Title: RHTO_07665 Glycerol-3-phosphate dehydrogenase, Rhodotorula toruloides [M7XSX2]

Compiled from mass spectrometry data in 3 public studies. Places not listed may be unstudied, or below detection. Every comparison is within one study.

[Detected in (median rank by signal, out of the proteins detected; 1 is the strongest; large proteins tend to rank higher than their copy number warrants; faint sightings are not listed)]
• cultured cells	#430 of 2800 (3 studies, 350 to 620)

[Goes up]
• xylose vs glucose as sole carbon source, in Rhodotorula toruloides CBS 14 cells grown in batch bioreactor cultures under nitrogen limitation: 1.6-fold (n=3)
• xylose vs glucose as carbon source, exponential phase, in Rhodotorula toruloides CCT 7815 cells grown in batch bioreactors in chemically defined mineral medium: 3.6-fold (n=2)

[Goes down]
• 168 h late stationary phase vs 48 h exponential phase, in Rhodotorula toruloides cells grown on xylose in batch bioreactors: 1.7-fold (n=3)